Fkbp7 (peptidylprolyl isomerase) in Rattus norvegicus

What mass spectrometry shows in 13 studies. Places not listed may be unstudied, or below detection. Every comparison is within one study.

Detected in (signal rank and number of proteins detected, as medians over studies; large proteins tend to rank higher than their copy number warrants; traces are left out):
bone marrow mesenchymal stromal cells | #210 of 7300 (1 study)
atrial cardiomyocytes | #1200 of 4400 (1 study)
cultured neuronal cells | #1500 of 6300 (1 study)
cardiac fibroblasts | #1300 of 2800 (1 study)
cardiomyocytes | #2000 of 4000 (3 studies, 1900 to 2200)
neurointermediate lobe of pituitary | #3000 of 7400 (2 studies, 2200 to 3800)
R28 cells | #2600 of 4200 (1 study)
right atrium | #3700 of 5700 (1 study)
left atrium | #3700 of 5600 (1 study)
heart | #4400 of 6700 (1 study)

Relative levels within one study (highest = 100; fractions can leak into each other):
tumor cell spheroids 100, microvascular fragment spheroids 56, angiotumoroids 22

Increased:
hippocampus of 8.5-month-old male rats | NHE6 knockout vs wild type | 1.4-fold (n=7)

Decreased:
angiotumoroids of primary rat breast tumor cells co-cultured with adipose-derived microvascular fragments in low-attachment culture vs spheroids of primary rat breast tumor cells grown in low-attachment culture | angiotumoroid (tumor cells plus microvascular fragments) vs tumor cell spheroid | 4.5-fold (n=4)
angiotumoroids of primary rat breast tumor cells co-cultured with adipose-derived microvascular fragments in low-attachment culture vs spheroids of rat adipose-derived microvascular fragments grown in low-attachment culture | angiotumoroid (tumor cells plus microvascular fragments) vs microvascular fragment spheroid | 2.3-fold (n=4)

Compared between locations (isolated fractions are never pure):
Rattus norvegicus | cardiac fibroblasts vs cardiomyocytes | 2.1-fold higher (n=3)